# Drosophila melanogaster CDGSH iron-sulfur domain protein (Cisd) [Q9VAM6]

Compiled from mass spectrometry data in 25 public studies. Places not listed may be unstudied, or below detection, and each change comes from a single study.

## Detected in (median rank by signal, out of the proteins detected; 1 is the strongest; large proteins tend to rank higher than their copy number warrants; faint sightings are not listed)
- flight muscle; rank 180 of 2200 (1 study)
- embryo; rank 210 of 1600 (1 study)
- head; rank 410 of 4600 (4 studies, 260 to 600)
- whole body; rank 500 of 3100 (3 studies, 330 to 590)
- female reproductive tract; rank 410 of 1700 (1 study)
- midgut; rank 460 of 1400 (3 studies, 430 to 790)
- S2R+ cells; rank 860 of 4200 (1 study)
- male accessory gland; rank 530 of 1500 (1 study)
- testis; rank 1200 of 5700 (1 study)
- larva; rank 1200 of 5100 (2 studies, 1000 to 1300)
- prepupa; rank 1600 of 6900 (1 study)

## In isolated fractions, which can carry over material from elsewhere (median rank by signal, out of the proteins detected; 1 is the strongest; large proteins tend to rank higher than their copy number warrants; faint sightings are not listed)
- L2-4 cells, membranes; rank 100 of 3900 (1 study)
- L2-4 cells, final pellet; rank 120 of 3300 (1 study)
- Kc167 cells, nucleus; rank 150 of 3600 (1 study)
- S2 cells, lipid droplets; rank 180 of 4100 (1 study)
- L2-4 cells, soluble nuclear extract; rank 280 of 3800 (1 study)
- L2-4 cells, chromatin; rank 350 of 3400 (1 study)
- L2-4 cells, cytoplasm; rank 540 of 3300 (1 study)
- brain, mitochondria; rank 580 of 2000 (1 study)

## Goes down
- P. entomophila infection (16 h) vs uninfected, in dissected guts of adult female Drosophila melanogaster: 1.5-fold (n=5)

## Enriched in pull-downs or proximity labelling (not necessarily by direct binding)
- cytosolic V5-TurboID vs lacZ without TurboID, in NeutrAvidin pull-downs of biotinylated proteins from fat body of Drosophila melanogaster larvae 0 h after wing imaginal disc ablation: 17-fold (n=3)
- active TurboID-Rab2 Q65L vs inactive TurboID-Rab2 S20N, in streptavidin pull-downs of biotinylated proteins from flies with pan-neuronal expression of TurboID-Rab2: 2.6-fold (n=4)
- Zucchini-TurboID pull-down vs NES-TurboID control, in ovaries of transgenic Drosophila melanogaster expressing TurboID fusions: 4.2-fold (n=6)
- dSTING-MiniTurbo pull-down vs EGFP control, in streptavidin pull-downs of biotinylated proteins from Drosophila S2 cells: 3.7-fold (n=6)